CRYAB, Alpha-crystallin A chain, Felis catus [M3WT79]

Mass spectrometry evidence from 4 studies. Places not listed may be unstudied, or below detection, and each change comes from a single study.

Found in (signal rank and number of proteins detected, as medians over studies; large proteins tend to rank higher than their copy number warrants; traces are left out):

- skeletal muscle  rank 36 of 2100 (1 study)
- adipose tissue  rank 90 of 350 (1 study)
- brain  rank 220 of 1300 (1 study)
- heart  rank 180 of 530 (1 study)
- renal medulla  rank 740 of 2400 (1 study)
- renal cortex  rank 900 of 2600 (1 study)
- connective tissue  rank 940 of 1800 (1 study)